cla-1 (Protein clarinet), Caenorhabditis elegans

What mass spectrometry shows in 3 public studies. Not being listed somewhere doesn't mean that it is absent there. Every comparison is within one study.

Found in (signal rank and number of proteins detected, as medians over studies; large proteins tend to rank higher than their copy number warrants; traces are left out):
- embryo — rank 1200 of 1900 (1 study)

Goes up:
- whole Caenorhabditis elegans worms | ufd-3 mutant vs wild type | 2.2× (n=3)

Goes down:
- insoluble fraction of lysate from non-synchronized hsp-17 deletion Caenorhabditis elegans heated at 37 °C | added Sip1 vs no added chaperone | 2.1× (n=4)